**Oryza sativa MFS domain-containing protein (OsI_10041) [A2XCK8]**

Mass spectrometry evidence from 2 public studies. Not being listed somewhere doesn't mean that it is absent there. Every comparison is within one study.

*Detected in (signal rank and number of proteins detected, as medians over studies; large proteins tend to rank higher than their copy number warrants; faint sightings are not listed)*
leaf | no. 7000 of 10000 (1 study)

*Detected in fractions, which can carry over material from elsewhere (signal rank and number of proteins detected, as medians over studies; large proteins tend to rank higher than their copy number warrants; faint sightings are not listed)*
etiolated seedling, plasma membrane | no. 100 of 1500 (1 study)
leaf, plasma membrane | no. 480 of 2000 (1 study)